Title: Rattus norvegicus Slitrk1, SLIT and NTRK-like family, member 1

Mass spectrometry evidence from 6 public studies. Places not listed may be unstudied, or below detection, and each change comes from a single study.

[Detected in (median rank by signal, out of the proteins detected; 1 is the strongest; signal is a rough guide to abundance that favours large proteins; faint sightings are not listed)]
• medial prefrontal cortex	no. 2600 of 4500 (1 study)
• spinal cord	no. 4000 of 7100 (1 study)
• frontal cortex	no. 4200 of 6700 (1 study)
• hippocampus	no. 4900 of 8000 (3 studies, 2700 to 5100)